## Krtap19-5 – Keratin-associated protein 19-5 in Mus musculus

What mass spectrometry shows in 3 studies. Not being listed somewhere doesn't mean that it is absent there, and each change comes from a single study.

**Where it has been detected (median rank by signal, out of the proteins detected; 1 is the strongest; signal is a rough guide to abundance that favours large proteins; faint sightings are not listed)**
- forepaw  rank 96 of 1800 (1 study)
- skin  rank 1600 of 5400 (2 studies, 780 to 2400)

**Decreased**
- forepaws of mice | RDEB vs wild type, 3-4 weeks old | 5.3-fold (n=3)